APLP2 (Amyloid beta precursor like protein 2), Canis lupus [E2RPM5]

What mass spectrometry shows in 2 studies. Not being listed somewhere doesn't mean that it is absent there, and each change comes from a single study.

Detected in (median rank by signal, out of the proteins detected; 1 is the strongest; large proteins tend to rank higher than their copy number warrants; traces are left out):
- cerebrospinal fluid [#260 of 1000 (1 study)]
- endothelial colony-forming cells [#3400 of 7200 (1 study)]

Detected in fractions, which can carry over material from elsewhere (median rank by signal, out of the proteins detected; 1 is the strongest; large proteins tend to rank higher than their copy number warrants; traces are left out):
- cerebrospinal fluid, SEC fraction 5 [#200 of 1200 (1 study)]
- cerebrospinal fluid, depleted of abundant proteins [#270 of 1100 (1 study)]
- cerebrospinal fluid, SEC fraction 4 [#310 of 1100 (1 study)]

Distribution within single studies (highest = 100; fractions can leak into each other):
- fractions of cerebrospinal fluid: SEC fraction 5 100, depleted of abundant proteins 73, whole 70, SEC fraction 4 47, down to extracellular vesicles 12

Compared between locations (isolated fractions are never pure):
- SEC fraction 3 (EV-enriched) vs intact CSF, in pooled cerebrospinal fluid from dogs: 5.6x lower (n=3)
- SEC fraction 3 vs SEC fraction 4, in pooled cerebrospinal fluid from dogs: 4.9x lower (n=3)
- SEC fraction 3 vs SEC fraction 5, in pooled cerebrospinal fluid from dogs: 9.6x lower (n=3)